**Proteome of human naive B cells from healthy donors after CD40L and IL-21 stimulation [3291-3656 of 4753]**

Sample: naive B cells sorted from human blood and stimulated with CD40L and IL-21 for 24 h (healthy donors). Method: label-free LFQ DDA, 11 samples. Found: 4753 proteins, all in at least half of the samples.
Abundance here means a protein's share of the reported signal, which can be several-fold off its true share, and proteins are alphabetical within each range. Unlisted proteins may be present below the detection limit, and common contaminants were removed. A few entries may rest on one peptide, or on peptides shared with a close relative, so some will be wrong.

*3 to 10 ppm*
  AAAS
  AARS2
  ABCF3
  ABHD6
  ABT1
  ACSF2
  ACTR10
  AIM1
  ALDH1B1
  ALDH3A2
  ALG6
  APIP
  APOO
  ARHGAP12
  ARHGAP31
  ARL3
  ARL6IP4
  ARMC8
  ARPC1A
  ARRB2
  ASL
  ATP5J2
  ATP8A1
  ATXN3
  BAD
  BAZ1A
  BCAT1
  BCL11A
  BCL7C
  BCS1L
  BDH1
  BET1
  BICD2
  BLVRA
  BPGM
  BRMS1
  C12orf43
  C14orf142
  C17orf85
  C19orf52
  C1orf174
  C21orf59
  C2CD5
  C4orf27
  C8orf82
  C9orf64
  CARD8
  CASC3
  CASP7
  CBR4
  CCDC97
  CCNK
  CCNT1
  CCZ1B/CCZ1
  CD3EAP
  CD69
  CD9
  CDC27
  CDK13
  CEP250
  CES4A
  CETN2
  CFDP1
  CHD1
  CHD1L
  CHD2
  CHID1
  CHMP6
  CHRAC1
  CKAP4
  CLCN7
  CLEC16A
  CLPTM1
  CLYBL
  CNTRL
  COA6
  COL4A3BP
  COMMD2
  CRYZL1
  CTSA
  CYTH1
  DAD1
  DCAF8
  DCTD
  DCUN1D5
  DDX51
  DDX52
  DDX55
  DHX37
  DMXL1
  DRG2
  DUS3L
  DYRK1A
  EBI3
  EIF2B4
  EIF4E2
  ELANE
  ELMO2
  ELMSAN1
  ELP2
  EP400
  EPPK1
  ERAL1
  ERCC2
  ERI3
  ESF1
  ETFDH
  ETV6
  EXOC7
  FAF1
  FAM208A
  FCHO1
  FCRLA
  FDX1
  FKBP8
  FLRT2
  FOSB
  GALM
  GALNT1
  GCC2
  GCLM
  GET4
  GGA3
  GK
  GLTSCR2
  GMEB1
  GMPPA
  GOLGA5
  GOLM1
  GPATCH4
  GPX3
  GSTM2
  GTF2A2
  GTF3C1
  GTF3C4
  HARS2
  HBG1/HBG2
  HECTD3
  HEXIM1
  HGFAC
  HLA-DMA
  HMCES
  HSCB
  HSPB11
  HSPG2
  HTRA2
  ICT1
  IGFBP3
  IGHV3-20/IGHV3-43
  IGKV3D-11
  IGKV4-1
  IGLV3-9
  IMP3
  INTS7
  INTS9
  IRAK4
  IREB2
  IRF3
  IRF9
  IRGQ
  ISCA2
  ITPR2
  JAGN1
  JUND
  LAIR1
  LARP4
  LAT2
  LDAH
  LIG1
  LLPH
  LMBRD1
  LOH12CR1
  LSM12
  MAGED2
  MAK16
  MAN1A1
  MAP3K2
  MATN1
  MBD3
  MBOAT7
  MBP
  MCFD2
  MCU
  MDN1
  MEAF6
  MED12
  MEN1
  METTL1
  METTL14
  MFAP5
  MFN2
  MIER1
  MINOS1
  MIS12
  MOCS3
  MRI1
  MRPL17
  MRPL19
  MRPL2
  MRPL22
  MRPL28
  MRPL48
  MRPL9
  MRPS15
  MRPS2
  MRPS25
  MRPS6
  MRRF
  MT-ATP8
  MTMR12
  MTOR
  NADK2
  NAPRT
  NARFL
  NCEH1
  NCK2
  NCOA3
  NDNL2
  NDUFA11
  NEIL1
  NFU1
  NFYB
  NGLY1
  NLN
  NMNAT1
  NRAS
  NSMCE1
  NSMCE4A
  NT5C2
  NUDCD3
  NUDT1
  OGFOD1
  ORMDL2/ORMDL1
  OSBPL10
  OXSM
  P2RY8
  PARVG
  PDRG1
  PGM2L1
  PGP
  PHRF1
  PINX1
  PNPLA6
  POLD2
  POLR2L
  POLR3C
  PPIP5K2
  PPME1
  PPP1R11
  PPP1R14A
  PPP2R5E
  PPP3CB
  PPP3CC
  PRF1
  PRUNE
  PSTPIP1
  PUM2
  PURB
  PUS7
  PXK
  RABL3
  RAPGEF6
  RASA2
  RBM7
  RDH13
  RFC1
  RFX1
  RGN
  RGPD3/RGPD4
  RNASET2
  RNF114
  RPE
  RPS19BP1
  RTN3
  RTN4IP1
  RUNX1
  S100A12
  SCCPDH
  SCYL2
  SETD3
  SETX
  SIPA1L1
  SIT1
  SLC12A6
  SLC25A4
  SLC38A2
  SMAD4
  SMPD4
  SNAP29
  SNIP1
  SNX11
  SNX29
  SPG21
  SRA1
  SRPK1
  SSNA1
  SSSCA1
  STK17B
  STX18
  STX6
  STX8
  SUDS3
  SUGP1
  SYAP1
  TAF10
  TARS2
  TBC1D10A
  TBC1D9B
  TCEB3
  TGOLN2
  TIFA
  TIGAR
  TIMM10B
  TMBIM6
  TMEM192
  TMEM41B
  TMEM63A
  TMEM70
  TNFRSF18
  TNIP2
  TOM1
  TOMM40
  TPK1
  TRADD
  TRAF2
  TRAPPC1
  TRAPPC11
  TRIM26
  TRIM33
  TRUB1
  TSSC4
  TUBB1
  TYK2
  UBAP2
  UBE2E2/UBE2E3/UBE2E1
  UBE2G1
  UBE2L6
  UBE2Q1
  UBE2R2
  UBR5
  UBXN6
  UHRF2
  UNK
  URI1
  USF1
  USP11
  USP48
  USP8
  VCAM1
  VPS25
  VPS41
  VWA9
  WAC
  WBSCR22
  WDR11
  WDR26
  WDR81
  WIZ
  ZFPL1
  ZFX/ZFY
  ZGPAT
  ZMYND11
  ZNF318
  ZNF740
  ZNF800
  ZW10